Title: Arabidopsis thaliana KLCR1 (Protein KINESIN LIGHT CHAIN-RELATED 1) [O81629]

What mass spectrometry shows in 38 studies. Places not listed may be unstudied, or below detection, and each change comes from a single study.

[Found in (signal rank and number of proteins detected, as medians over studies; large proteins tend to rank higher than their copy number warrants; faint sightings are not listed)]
leaf epidermis (Arabidopsis thaliana with Fusarium graminearum): rank 720 of 3600 (1 study)
leaf epidermis: rank 1100 of 3700 (1 study)
root: rank 1600 of 5700 (6 studies, 970 to 2800)
embryo: rank 1200 of 1900 (1 study)
shoot: rank 1900 of 5200 (4 studies, 1000 to 3600)
rosette: rank 1600 of 3600 (2 studies, 820 to 2400)
leaf: rank 1700 of 3200 (3 studies, 1100 to 2000)
seedling: rank 2100 of 4700 (13 studies, middle half 1600 to 2300)
whole plant: rank 2300 of 4600 (4 studies, 2000 to 3200)
mature pollen: rank 2600 of 3700 (1 study)
cell suspension culture: rank 3300 of 4800 (1 study)

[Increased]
8 h high light vs normal light, in deg1 mutant [leaves of 5-week-old Arabidopsis thaliana Col-0 plants]: 1.7x (n=4)
imbibed (48 h) vs after-ripened seeds, monosomal fraction [seeds of Arabidopsis thaliana accession Col-0]: 5.5x (n=3)
heterozygous uS10c deletion vs wild type [3-day-old Arabidopsis thaliana seedlings]: 3.9x (n=3)
nitrogen starvation vs control with nitrogen [Arabidopsis thaliana Col-0 plants]: 1.8x (n=4)

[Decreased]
imbibed (48 h) vs after-ripened seeds, monosomal fraction [seeds of Arabidopsis thaliana accession Cvi-0]: 4.1x (n=3)
Cvi-0 vs Col-0, imbibed seeds, monosomal fraction [seeds of Arabidopsis thaliana accession Cvi-0 vs seeds of Arabidopsis thaliana accession Col-0]: 6.5x (n=3)
Cvi-0 vs Col-0, imbibed seeds, polysomal fraction [seeds of Arabidopsis thaliana accession Cvi-0 vs seeds of Arabidopsis thaliana accession Col-0]: 2.3x (n=3)
var1-1 mutant vs wild type, under cold stress at 12 °C [whole Arabidopsis thaliana plants]: 4.7x (n=3)
carbon starvation vs control with carbon [Arabidopsis thaliana Col-0 plants]: 2.1x (n=4)
carbon starvation vs control with carbon, in atg5 knockout [Arabidopsis thaliana plants]: quantified only in atg5 control (n=4)
carbon starvation vs control with carbon, in atg7 knockout [Arabidopsis thaliana plants]: 11x (n=4)

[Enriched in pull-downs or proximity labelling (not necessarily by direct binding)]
SWP73B-YFP pull-down vs YFP-only control [anti-GFP pull-downs from three-week-old Arabidopsis thaliana plants]: 2.2x (n=6)
AHA-labelled click enrichment vs no-AHA control [click-enriched newly synthesized proteins from Arabidopsis thaliana seedlings]: 2.4x (n=4)
TurboID-YFP-LTI6b pull-down vs untagged Col-0 background [streptavidin pull-downs from biotin-treated Col-0 seedlings expressing TurboID-YFP-LTI6b vs streptavidin pull-downs from biotin-treated Col-0 seedlings without TurboID construct]: 130x (n=3)
TurboID-YFP-LTI6b pull-down vs untagged rhm1-1 background [streptavidin pull-downs from biotin-treated rhm1-1 mutant seedlings expressing TurboID-YFP-LTI6b vs streptavidin pull-downs from biotin-treated rhm1-1 mutant seedlings without TurboID construct]: 46x (n=3)
TurboID-ROP6 pull-down vs TurboID-YFP alone, both mock-treated [streptavidin pull-downs from 7-day-old Arabidopsis thaliana seedlings expressing TurboID-Venus-ROP6 vs streptavidin pull-downs from 7-day-old Arabidopsis thaliana seedlings expressing TurboID-YFP]: 4.1x (n=3)
TurboID-ROP6 pull-down vs TurboID-YFP alone, both IAA-treated [streptavidin pull-downs from 7-day-old Arabidopsis thaliana seedlings expressing TurboID-Venus-ROP6 vs streptavidin pull-downs from 7-day-old Arabidopsis thaliana seedlings expressing TurboID-YFP]: 5.4x (n=3)

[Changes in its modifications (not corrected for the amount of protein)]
K549 ubiquitination (K-ε-GG) (O81629): dexamethasone (10 µM, 6 h, VND7 induction) vs mock, in VND7-VP16-GR line [10-day-old Arabidopsis thaliana seedlings]: 1.9x higher (n=4)